## Wild-type versus LIR-docking-site mutant GABARAPL1 interactors in human HEK293T cells

ATG8-family proteins such as GABARAPL1 bind autophagy receptors, adaptors and some regulators via short LC3-interacting region (LIR) motifs that fit into a hydrophobic docking site. This comparison contrasts anti-FLAG pull-downs of wild-type GABARAPL1 with those of the Y49A/L50A mutant, in which that site is disrupted; both were transiently expressed in HEK293T cells. Proteins favouring the wild-type bait are candidates for LIR-dependent binding.

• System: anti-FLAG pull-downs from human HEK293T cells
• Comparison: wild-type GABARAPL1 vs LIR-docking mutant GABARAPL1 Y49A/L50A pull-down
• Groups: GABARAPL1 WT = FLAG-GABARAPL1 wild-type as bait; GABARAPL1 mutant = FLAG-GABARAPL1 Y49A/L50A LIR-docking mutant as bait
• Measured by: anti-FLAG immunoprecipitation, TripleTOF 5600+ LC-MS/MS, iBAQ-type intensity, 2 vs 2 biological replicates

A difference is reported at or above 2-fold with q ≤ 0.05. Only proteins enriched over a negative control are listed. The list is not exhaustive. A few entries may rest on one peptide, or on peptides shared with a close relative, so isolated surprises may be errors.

Of 1045 proteins compared, 12 were higher and 9 lower in “GABARAPL1 WT” than in “GABARAPL1 mutant”.

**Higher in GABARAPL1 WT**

| Symbol | Protein id | Protein | Fold | q |
| --- | --- | --- | --- | --- |
| ATG4B | Q9Y4P1 | Cysteine protease ATG4B | 150x | 0.004 |
| TEX264 | Q9Y6I9 | Testis-expressed protein 264 | 100x | 0.0008 |
| C17orf75 | Q9HAS0 | Protein Njmu-R1 | 51x | 0.01 |
| YIPF3 | Q9GZM5 | Protein YIPF3 | 30x | 0.004 |
| KBTBD6 | Q86V97 | Kelch repeat and BTB domain-containing protein 6 | 28x | 0.008 |
| MFAP1 | P55081 | Microfibrillar-associated protein 1 | 24x | 0.004 |
| PCM1 | Q15154 | Pericentriolar material 1 protein | 15x | 0.01 |
| IPO5 | O00410 | Importin-5 | 13x | 0.004 |
| LOC100996747 | LOC100996747 | ribosomal protein S26 family | 13x | 0.004 |
| CALU | O43852 | Calumenin | 8.6x | 0.01 |
| CTPS1 | P17812 | CTP synthase 1 | 7.4x | 0.03 |
| RCN2 | Q14257 | Reticulocalbin-2 | 5.3x | 0.05 |

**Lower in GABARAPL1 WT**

| Gene or accession | Accession | Protein | Fold | q |
| --- | --- | --- | --- | --- |
| ATG7 | O95352 | Ubiquitin-like modifier-activating enzyme ATG7 | 100x | 0.0008 |
| VARS | VARS | valine--tRNA | 20x | 0.01 |
| EEF1G | P26641 | Elongation factor 1-gamma | 20x | 0.003 |
| CPSF6 | Q16630 | Cleavage and polyadenylation specificity factor subunit 6 | 19x | 0.004 |
| CPSF7 | Q8N684 | Cleavage and polyadenylation specificity factor subunit 7 | 18x | 0.003 |
| EEF1B2 | EEF1B2 | elongation factor 1 family | 17x | 0.003 |
| NUDT21 | O43809 | Cleavage and polyadenylation specificity factor subunit 5 | 15x | 0.003 |
| EEF1D | EEF1D | elongation factor 1 family | 12x | 0.01 |
| EEF1A1 | P68104 | Elongation factor 1-alpha 1 | 2.9x | 0.03 |

Proteins favouring the wild-type bait include known LIR-dependent partners such as the protease ATG4B, the ER-phagy receptor TEX264 and the centriolar satellite protein PCM1. ATG7, the E1-like enzyme that activates ATG8 proteins during lipidation, was recovered more with the mutant. The elongation factor 1 and cleavage factor Im subunits that also favour the mutant are frequent nonspecific binders in pull-downs.